Rhizobium favelukesii pyc (Pyruvate carboxylase) [W6RFU4]

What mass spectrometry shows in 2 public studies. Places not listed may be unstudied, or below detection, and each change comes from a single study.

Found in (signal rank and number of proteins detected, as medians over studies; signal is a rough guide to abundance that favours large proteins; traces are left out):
- cultured cells | #250 of 3300 (1 study)

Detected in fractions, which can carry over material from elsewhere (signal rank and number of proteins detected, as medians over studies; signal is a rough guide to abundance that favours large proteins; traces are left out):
- cultured cells, cytosol | #26 of 1800 (1 study)
- cultured cells, membranes | #42 of 2800 (1 study)